Title: Osteopontin (Spp1) in Rattus norvegicus

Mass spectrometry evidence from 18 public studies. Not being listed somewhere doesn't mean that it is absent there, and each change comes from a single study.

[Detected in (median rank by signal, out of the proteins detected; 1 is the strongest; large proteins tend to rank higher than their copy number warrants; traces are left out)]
* C6 cells [rank 120 of 1300 (1 study)]
* cerebrospinal fluid [rank 180 of 480 (1 study)]
* periodontal ligament [rank 210 of 600 (1 study)]
* bone marrow mesenchymal stromal cells [rank 1200 of 7300 (1 study)]
* cochlea [rank 1200 of 2000 (1 study)]
* kidney tubules [rank 2400 of 5900 (1 study)]
* spinal cord [rank 2300 of 5100 (2 studies, 1800 to 2900)]
* kidney [rank 2900 of 7600 (2 studies, 2800 to 3100)]
* trigeminal ganglion [rank 2500 of 4800 (1 study)]
* glomerulus [rank 3700 of 6200 (1 study)]

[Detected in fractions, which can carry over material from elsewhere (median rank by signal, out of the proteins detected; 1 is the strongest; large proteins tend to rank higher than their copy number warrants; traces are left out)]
* C6 cells, culture medium [rank 2 of 630 (1 study)]
* C6 cells, extracellular vesicles [rank 25 of 140 (1 study)]
* urine, extracellular vesicles [rank 120 of 410 (1 study)]

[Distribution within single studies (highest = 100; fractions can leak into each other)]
* tumor cell spheroids 100, microvascular fragment spheroids 29, angiotumoroids 29

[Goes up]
* 24 h after oleic acid vs before treatment — lung tissue of rats — quantified only in 24 h OA (n=3)
* 3D spheroid culture vs 2D monolayer culture — primary cells from DMBA-induced mammary tumours of female Wistar rats, expanded in culture — 8.5x (n=5)

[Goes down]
* angiotumoroid (tumor cells plus microvascular fragments) vs tumor cell spheroid — angiotumoroids of primary rat breast tumor cells co-cultured with adipose-derived microvascular fragments in low-attachment culture vs spheroids of primary rat breast tumor cells grown in low-attachment culture — 2.7x (n=4)
* 3 days of differentiation vs undifferentiated myoblasts — membrane-enriched fraction of rat L6 myoblast cell line differentiated into myotubes — 1.9x (n=3)
* 7-day myotubes vs undifferentiated myoblasts — membrane-enriched fraction of rat L6 myoblast cell line differentiated into myotubes — 2x (n=3)

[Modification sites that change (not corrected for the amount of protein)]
* S180 phosphorylation (P08721): hyperosmotic stress vs untreated — differentiated rat L6 myotubes — 2.2x lower (n=3)
* S183 phosphorylation (P08721): hyperosmotic stress vs untreated — differentiated rat L6 myotubes — 2.1x lower (n=3)
* S306 phosphorylation (P08721): hyperosmotic stress vs untreated — differentiated rat L6 myotubes — 2.9x lower (n=3)
* S311 phosphorylation (P08721): hyperosmotic stress vs untreated — differentiated rat L6 myotubes — 4.1x lower (n=3)